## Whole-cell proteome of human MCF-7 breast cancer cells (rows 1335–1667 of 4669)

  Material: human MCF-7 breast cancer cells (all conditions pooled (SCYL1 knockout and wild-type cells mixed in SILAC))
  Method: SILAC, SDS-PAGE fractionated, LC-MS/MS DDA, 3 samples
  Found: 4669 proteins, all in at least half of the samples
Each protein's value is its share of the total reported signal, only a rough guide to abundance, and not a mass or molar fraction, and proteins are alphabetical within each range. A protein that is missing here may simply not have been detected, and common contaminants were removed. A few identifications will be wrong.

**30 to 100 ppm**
ABCF1 (ATP-binding cassette sub-family F member 1); ABCF3 (ATP-binding cassette sub-family F member 3); ABHD12 (Lysophosphatidylserine lipase ABHD12); ACAA1 (3-ketoacyl-CoA thiolase, peroxisomal); ACADSB (Short/branched chain specific acyl-CoA dehydrogenase, mitochondrial); ACAT2 (Acetyl-CoA acetyltransferase, cytosolic); ACOT7 (Cytosolic acyl coenzyme A thioester hydrolase); ACTBL2 (Beta-actin-like protein 2); ACTR1A (Alpha-centractin); ADISSP (Adipose-secreted signaling protein); ADK (Adenosine kinase); AGRN (Agrin); AIMP2 (Aminoacyl tRNA synthase complex-interacting multifunctional protein 2); ALDH1B1 (Aldehyde dehydrogenase X, mitochondrial); ALDH4A1 (Delta-1-pyrroline-5-carboxylate dehydrogenase, mitochondrial); ALDH6A1 (Methylmalonate-semialdehyde/malonate-semialdehyde dehydrogenase [acylating], mitochondrial); ALDOC (Fructose-bisphosphate aldolase C); ANP32E (Acidic leucine-rich nuclear phosphoprotein 32 family member E); AP2S1 (AP-2 complex subunit sigma); ARFGAP2 (ADP-ribosylation factor GTPase-activating protein 2); ARFGEF2 (Brefeldin A-inhibited guanine nucleotide-exchange protein 2); ARL8A (ADP-ribosylation factor-like protein 8A); ASMTL (Probable bifunctional dTTP/UTP pyrophosphatase/methyltransferase protein); ASNS (Asparagine synthetase [glutamine-hydrolyzing]); ASS1 (Argininosuccinate synthase); ATP6V1C1 (V-type proton ATPase subunit C 1).
ATP6V1G1 (V-type proton ATPase subunit G 1); BAIAP2 (BAR/IMD domain-containing adapter protein 2); BCAT2 (Branched-chain-amino-acid aminotransferase, mitochondrial); BRAT1 (Integrator complex assembly factor BRAT1); BRI3BP (BRI3-binding protein); BRIP1 (Fanconi anemia group J protein); BSG (Basigin); BTAF1 (TATA-binding protein-associated factor 172); CA2 (Carbonic anhydrase 2); CALM1 (Calmodulin); CC2D1A (Coiled-coil and C2 domain-containing protein 1A); CD44 (CD44 antigen); CD59 (CD59 glycoprotein); CDC5L (Cell division cycle 5-like protein); CDIPT (CDP-diacylglycerol--inositol 3-phosphatidyltransferase); CDK11B/CDK11A (Cyclin-dependent kinase 11B); CDK2 (Cyclin-dependent kinase 2); CDKN2AIPNL (CDKN2AIP N-terminal-like protein); CELF1 (CUGBP Elav-like family member 1); CHCHD2/CHCHD2P9 (Coiled-coil-helix-coiled-coil-helix domain-containing protein 2); CHP1 (Calcineurin B homologous protein 1); CKS1B (Cyclin-dependent kinases regulatory subunit 1); CKS2 (Cyclin-dependent kinases regulatory subunit 2); CLIC4 (Chloride intracellular channel protein 4); CLPB (Mitochondrial disaggregase); CLPTM1L (Lipid scramblase CLPTM1L).
CLTB (Clathrin light chain B); CMBL (Carboxymethylenebutenolidase homolog); CMC2 (COX assembly mitochondrial protein 2 homolog); CMPK1 (UMP-CMP kinase); COPS2 (COP9 signalosome complex subunit 2); COTL1 (Coactosin-like protein); CPOX (Oxygen-dependent coproporphyrinogen-III oxidase, mitochondrial); CRABP1 (Cellular retinoic acid-binding protein 1); CRAT (Carnitine O-acetyltransferase); CSNK2B (Casein kinase II subunit beta); CSTF3 (Cleavage stimulation factor subunit 3); CTBP2 (C-terminal-binding protein 2); CTNNBL1 (Beta-catenin-like protein 1); CUL1 (Cullin-1); DBNL (Drebrin-like protein); DDX18 (ATP-dependent RNA helicase DDX18); DDX19A (ATP-dependent RNA helicase DDX19A); DHX29 (ATP-dependent RNA helicase DHX29); DHX38 (Pre-mRNA-splicing factor ATP-dependent RNA helicase PRP16); DIS3 (Exosome complex exonuclease RRP44); DNAJA3 (DnaJ homolog subfamily A member 3, mitochondrial); DNAJB11 (DnaJ homolog subfamily B member 11); DNAJC9 (DnaJ homolog subfamily C member 9); DPM1 (Dolichol-phosphate mannosyltransferase subunit 1); DPY30 (Protein dpy-30 homolog); DPYSL2 (Dihydropyrimidinase-related protein 2).
DYNLT1 (Dynein light chain Tctex-type 1); ECE1 (Endothelin-converting enzyme 1); EIF2B5 (Translation initiation factor eIF2B subunit epsilon); EIF2S2 (Eukaryotic translation initiation factor 2 subunit 2); EIF3H (Eukaryotic translation initiation factor 3 subunit H); EIF3J (Eukaryotic translation initiation factor 3 subunit J); ELAVL1 (ELAV-like protein 1); EMD (Emerin); ESRP1 (Epithelial splicing regulatory protein 1); ESYT2 (Extended synaptotagmin-2); EXOC2 (Exocyst complex component 2); FAH (Fumarylacetoacetase); FAM136A (Protein FAM136A); FAM83H (Protein FAM83H); FAM91A1 (Protein FAM91A1); FARSA (Phenylalanine--tRNA ligase alpha subunit); FHOD1 (FH1/FH2 domain-containing protein 1); FMC1 (Protein FMC1 homolog); GAA (Lysosomal alpha-glucosidase); GALNT3 (Polypeptide N-acetylgalactosaminyltransferase 3); GDI1 (Rab GDP dissociation inhibitor alpha); GEMIN4 (Gem-associated protein 4); GET3 (ATPase GET3); GET4 (Golgi to ER traffic protein 4 homolog); GGH (Gamma-glutamyl hydrolase); GHITM (Growth hormone-inducible transmembrane protein).
GIPC1 (PDZ domain-containing protein GIPC1); GLB1 (Beta-galactosidase); GLRX (Glutaredoxin-1); GLRX5 (Glutaredoxin-related protein 5, mitochondrial); GNG12 (Guanine nucleotide-binding protein G(I)/G(S)/G(O) subunit gamma-12); GNG5 (Guanine nucleotide-binding protein G(I)/G(S)/G(O) subunit gamma-5); GNS (N-acetylglucosamine-6-sulfatase); GOLGA3 (Golgin subfamily A member 3); GORASP2 (Golgi reassembly-stacking protein 2); GPS1 (COP9 signalosome complex subunit 1); GTF3C3 (General transcription factor 3C polypeptide 3); GTF3C4 (General transcription factor 3C polypeptide 4); HAT1 (Histone acetyltransferase type B catalytic subunit); HDHD5 (Haloacid dehalogenase-like hydrolase domain-containing 5); HEATR1 (HEAT repeat-containing protein 1); HEBP1 (Heme-binding protein 1); HGH1 (Protein HGH1 homolog); HIGD2A (HIG1 domain family member 2A, mitochondrial); HNRNPR (Heterogeneous nuclear ribonucleoprotein R); IGF1R (Insulin-like growth factor 1 receptor); IGSF3 (Immunoglobulin superfamily member 3); INPPL1 (Phosphatidylinositol 3,4,5-trisphosphate 5-phosphatase 2); ITGB6 (Integrin beta-6); JPT2 (Jupiter microtubule associated homolog 2); KHDRBS1 (KH domain-containing, RNA-binding, signal transduction-associated protein 1); KIF11 (Kinesin-like protein KIF11).
LAMP2 (Lysosome-associated membrane glycoprotein 2); LAMTOR4 (Ragulator complex protein LAMTOR4); LAMTOR5 (Ragulator complex protein LAMTOR5); LIN7C (Protein lin-7 homolog C); LMAN1 (Protein ERGIC-53); LNPEP (Leucyl-cystinyl aminopeptidase); LRATD2 (Protein LRATD2); LUC7L2 (Putative RNA-binding protein Luc7-like 2); LYPLA2 (Acyl-protein thioesterase 2); LYRM2 (LYR motif-containing protein 2); MAGED2 (Melanoma-associated antigen D2); MAN1B1 (Endoplasmic reticulum mannosyl-oligosaccharide 1,2-alpha-mannosidase); MAN2A1 (Alpha-mannosidase 2); MAVS (Mitochondrial antiviral-signaling protein); MBOAT7 (Membrane-bound acylglycerophosphatidylinositol O-acyltransferase MBOAT7); MESD (LRP chaperone MESD); METAP2 (Methionine aminopeptidase 2); MGMT (Methylated-DNA--protein-cysteine methyltransferase); MIA3 (Transport and Golgi organization protein 1 homolog); MICOS13 (MICOS complex subunit MIC13); MLEC (Malectin); MOB1A (MOB kinase activator 1A); MPDU1 (Mannose-P-dolichol utilization defect 1 protein); MRPL19 (Large ribosomal subunit protein bL19m); MRPL21 (Large ribosomal subunit protein bL21m); MRPL23 (Large ribosomal subunit protein uL23m).
MRPL24 (Large ribosomal subunit protein uL24m); MRPL33 (Large ribosomal subunit protein bL33m); MRPL4 (Large ribosomal subunit protein uL4m); MRPL41 (Large ribosomal subunit protein mL41); MRPL46 (Large ribosomal subunit protein mL46); MRPL47 (Large ribosomal subunit protein uL29m); MRPL49 (Large ribosomal subunit protein mL49); MRPL57 (Large ribosomal subunit protein mL63); MRPL9 (Large ribosomal subunit protein bL9m); MRPS18A (Large ribosomal subunit protein mL66); MRPS21 (Small ribosomal subunit protein bS21m); MRPS23 (Small ribosomal subunit protein mS23); MRPS26 (Small ribosomal subunit protein mS26); MRPS27 (Small ribosomal subunit protein mS27); MRPS9 (Small ribosomal subunit protein uS9m); MRRF (Ribosome-recycling factor, mitochondrial); MRTO4 (mRNA turnover protein 4 homolog); MT-ATP6 (ATP synthase F(0) complex subunit a); MUC1 (Mucin-1); MYO5C (Unconventional myosin-Vc); MYO9B (Unconventional myosin-IXb); NAMPT (Nicotinamide phosphoribosyltransferase); NAP1L4 (Nucleosome assembly protein 1-like 4); NAPA (Alpha-soluble NSF attachment protein); NASP (Nuclear autoantigenic sperm protein); NAXE (NAD(P)H-hydrate epimerase).
NCLN (BOS complex subunit NCLN); NCSTN (Nicastrin); NDUFA3 (NADH dehydrogenase [ubiquinone] 1 alpha subcomplex subunit 3); NDUFA7 (NADH dehydrogenase [ubiquinone] 1 alpha subcomplex subunit 7); NDUFB3 (NADH dehydrogenase [ubiquinone] 1 beta subcomplex subunit 3); NDUFS5 (NADH dehydrogenase [ubiquinone] iron-sulfur protein 5); NDUFS7 (NADH dehydrogenase [ubiquinone] iron-sulfur protein 7, mitochondrial); NDUFS8 (NADH dehydrogenase [ubiquinone] iron-sulfur protein 8, mitochondrial); NFU1 (NFU1 iron-sulfur cluster scaffold homolog, mitochondrial); NLN (Neurolysin, mitochondrial); NME4 (Nucleoside diphosphate kinase, mitochondrial); NOP10 (H/ACA ribonucleoprotein complex subunit 3); NOP16 (Nucleolar protein 16); NOP9 (Nucleolar protein 9); NPEPL1 (Probable aminopeptidase NPEPL1); NUBP2 (Cytosolic Fe-S cluster assembly factor NUBP2); NUCB2 (Nucleobindin-2); NUDT16L1 (Tudor-interacting repair regulator protein); NUP107 (Nuclear pore complex protein Nup107); NUP188 (Nucleoporin NUP188); OGFR (Opioid growth factor receptor); OGT (UDP-N-acetylglucosamine--peptide N-acetylglucosaminyltransferase 110 kDa subunit); ORMDL2 (ORM1-like protein 2); OSBP (Oxysterol-binding protein 1); OSTC (Oligosaccharyltransferase complex subunit OSTC); PACSIN3 (Protein kinase C and casein kinase substrate in neurons protein 3).
PAFAH1B2 (Platelet-activating factor acetylhydrolase IB subunit alpha2); PAPSS1 (Bifunctional 3'-phosphoadenosine 5'-phosphosulfate synthase 1); PDCD10 (Programmed cell death protein 10); PDCD5 (Programmed cell death protein 5); PDHA1 (Pyruvate dehydrogenase E1 component subunit alpha, somatic form, mitochondrial); PDLIM1 (PDZ and LIM domain protein 1); PEX11B (Peroxisomal membrane protein 11B); PFDN1 (Prefoldin subunit 1); PGP (Glycerol-3-phosphate phosphatase); PHF5A (PHD finger-like domain-containing protein 5A); PIR (Pirin); PLOD1 (Procollagen-lysine,2-oxoglutarate 5-dioxygenase 1); PLS1 (Plastin-1); PMPCB (Mitochondrial-processing peptidase subunit beta); POLD1 (DNA polymerase delta catalytic subunit); POLDIP2 (Polymerase delta-interacting protein 2); POLE3 (DNA polymerase epsilon subunit 3); POLR2B (DNA-directed RNA polymerase II subunit RPB2); PPAT (Amidophosphoribosyltransferase); PPID (Peptidyl-prolyl cis-trans isomerase D); PPIL1 (Peptidyl-prolyl cis-trans isomerase-like 1); PPP2CA/PPP2CB (Serine/threonine-protein phosphatase 2A catalytic subunit alpha isoform); PPP3CA (Protein phosphatase 3 catalytic subunit alpha); PPP6C (Serine/threonine-protein phosphatase 6 catalytic subunit); PRKAG1 (5'-AMP-activated protein kinase subunit gamma-1); PRKAR1A (cAMP-dependent protein kinase type I-alpha regulatory subunit).
PRKCD (Protein kinase C delta type); PSME4 (Proteasome activator complex subunit 4); PTCD3 (Small ribosomal subunit protein mS39); PTMS (Parathymosin); PTPMT1 (Phosphatidylglycerophosphatase and protein-tyrosine phosphatase 1); PTPN11 (Tyrosine-protein phosphatase non-receptor type 11); PUS1 (Pseudouridylate synthase 1 homolog); QSOX1 (Sulfhydryl oxidase 1); RAB32 (Ras-related protein Rab-32); RAB3D (Ras-related protein Rab-3D); RAB9A (Ras-related protein Rab-9A); RABGAP1 (Rab GTPase-activating protein 1); RABIF (Guanine nucleotide exchange factor MSS4); RAP2B (Ras-related protein Rap-2b); RBM8A (RNA-binding protein 8A); RECQL (ATP-dependent DNA helicase Q1); RHOT2 (Mitochondrial Rho GTPase 2); RNF40 (E3 ubiquitin-protein ligase BRE1B); RPA3 (Replication protein A 14 kDa subunit); RPS27L (Ribosomal protein eS27-like); RRP1 (Ribosomal RNA processing protein 1 homolog A); RRP1B (Ribosomal RNA processing protein 1 homolog B); RTL8A (Retrotransposon Gag-like protein 8A); S100A6 (Protein S100-A6); SAE1 (SUMO-activating enzyme subunit 1); SAMM50 (Sorting and assembly machinery component 50 homolog).
SARNP (SAP domain-containing ribonucleoprotein); SART1 (U4/U6.U5 tri-snRNP-associated protein 1); SCARB1 (Scavenger receptor class B member 1); SCO1 (Protein SCO1 homolog, mitochondrial); SCYL1 (N-terminal kinase-like protein); SDC1 (Syndecan-1); SDF2L1 (Stromal cell-derived factor 2-like protein 1); SDHD (Succinate dehydrogenase [ubiquinone] cytochrome b small subunit, mitochondrial); SEC24B (Protein transport protein Sec24B); SFXN3 (Sideroflexin-3); SGPL1 (Sphingosine-1-phosphate lyase 1); SH3BGRL (Adapter SH3BGRL); SHTN1 (Shootin-1); SIN3A (Paired amphipathic helix protein Sin3a); SLC25A15 (Mitochondrial ornithine transporter 1); SLC25A22 (Mitochondrial glutamate carrier 1); SLC25A4 (ADP/ATP translocase 1); SLC2A1 (Solute carrier family 2, facilitated glucose transporter member 1); SLC35B2 (Adenosine 3'-phospho 5'-phosphosulfate transporter 1); SLK (STE20-like serine/threonine-protein kinase); SLMAP (Sarcolemmal membrane-associated protein); SMS (Spermine synthase); SNX1 (Sorting nexin-1); SORT1 (Sortilin); SPAG9 (C-Jun-amino-terminal kinase-interacting protein 4); SPCS3 (Signal peptidase complex subunit 3).
SRP19 (Signal recognition particle 19 kDa protein); SSR1 (Translocon-associated protein subunit alpha); STOML2 (Stomatin-like protein 2, mitochondrial); STXBP3 (Syntaxin-binding protein 3); SUCLA2 (Succinate--CoA ligase [ADP-forming] subunit beta, mitochondrial); SUMO1 (Small ubiquitin-related modifier 1); SUPT4H1 (Transcription elongation factor SPT4); SUPT5H (Transcription elongation factor SPT5); SWAP70 (Switch-associated protein 70); SYMPK (Symplekin); SYTL2 (Synaptotagmin-like protein 2); TARDBP (TAR DNA-binding protein 43); TELO2 (Telomere length regulation protein TEL2 homolog); TFAM (Transcription factor A, mitochondrial); TFG (Protein TFG); TIMM23/TIMM23B (Mitochondrial import inner membrane translocase subunit Tim23); TIMM44 (Mitochondrial import inner membrane translocase subunit TIM44); TIMM50 (Mitochondrial import inner membrane translocase subunit TIM50); TKFC (Triokinase/FMN cyclase); TM9SF2 (Transmembrane 9 superfamily member 2); TMED3 (Transmembrane emp24 domain-containing protein 3); TMEM126A (Transmembrane protein 126A); TMEM214 (Transmembrane protein 214); TMEM43 (Transmembrane protein 43); TNPO3 (Transportin-3); TOMM7 (Mitochondrial import receptor subunit TOM7 homolog).
TOR1AIP1 (Torsin-1A-interacting protein 1); TPBG (Trophoblast glycoprotein); TPM2 (Tropomyosin beta chain); TRAPPC3 (Trafficking protein particle complex subunit 3); TSN (Translin); TSNAX (Translin-associated protein X); TSR1 (Pre-rRNA-processing protein TSR1 homolog); TXNL1 (Thioredoxin-like protein 1); U2AF1 (Splicing factor U2AF 35 kDa subunit); UBE2T (Ubiquitin-conjugating enzyme E2 T); UBL5 (Ubiquitin-like protein 5); UCK2 (Uridine-cytidine kinase 2); UQCRH (Cytochrome b-c1 complex subunit 6, mitochondrial); USP32 (Ubiquitin carboxyl-terminal hydrolase 32); VASP (Vasodilator-stimulated phosphoprotein); VMA21 (Vacuolar ATPase assembly integral membrane protein VMA21); VPS26A (Vacuolar protein sorting-associated protein 26A); VPS4A (Vacuolar protein sorting-associated protein 4A); VTA1 (Vacuolar protein sorting-associated protein VTA1 homolog); WASHC4 (WASH complex subunit 4); YLPM1 (YLP motif-containing protein 1).